**Q63011 Zero beta-globin in Rattus norvegicus**

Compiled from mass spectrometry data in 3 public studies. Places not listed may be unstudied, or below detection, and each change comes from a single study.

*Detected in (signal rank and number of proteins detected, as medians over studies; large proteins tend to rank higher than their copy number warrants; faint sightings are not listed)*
periodontal ligament  rank 24 of 600 (1 study)
cerebellar white matter  rank 180 of 4900 (1 study)
cerebellum molecular layer  rank 240 of 5100 (1 study)

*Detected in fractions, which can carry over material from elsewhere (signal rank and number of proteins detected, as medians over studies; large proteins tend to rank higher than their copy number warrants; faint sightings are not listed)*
spleen, extracellular matrix extract  rank 24 of 480 (1 study)